SAUSA300_1916 (Aminotransferase), Staphylococcus aureus [A0A0H2XJK0]

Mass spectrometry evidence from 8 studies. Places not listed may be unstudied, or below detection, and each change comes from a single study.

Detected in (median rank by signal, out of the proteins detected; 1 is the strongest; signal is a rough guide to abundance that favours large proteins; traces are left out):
* cultured cells: rank 280 of 1400 (7 studies, 190 to 440)

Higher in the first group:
* xdrA mutant vs wild type, stationary phase (15 h) — secreted proteins (TCA-precipitated culture supernatant) of Staphylococcus aureus USA300 LAC grown in TSB for 15 h — 2.1-fold (n=3)
* growth in milk vs growth on BHI — Staphylococcus aureus JE2 (MRSA) cultures grown on agar — 1.8-fold (n=5)
* growth in milk vs growth on bovine serum — Staphylococcus aureus JE2 (MRSA) cultures grown on agar — 2.6-fold (n=5)